**Plasmodium falciparum PF3D7_1351100 – Uncharacterized protein**

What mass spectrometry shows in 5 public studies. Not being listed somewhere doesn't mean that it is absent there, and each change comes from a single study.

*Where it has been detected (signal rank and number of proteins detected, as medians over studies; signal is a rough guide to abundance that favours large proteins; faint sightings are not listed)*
  asexual blood stage (Plasmodium falciparum with Homo sapiens) — no. 550 of 5900 (1 study)
  stage V gametocytes — no. 440 of 2300 (1 study)
  cultured cells — no. 990 of 3800 (2 studies, 760 to 1200)
  cultured cells (Plasmodium falciparum with Homo sapiens) — no. 1300 of 2600 (1 study)
  gametocytes — no. 2400 of 4300 (1 study)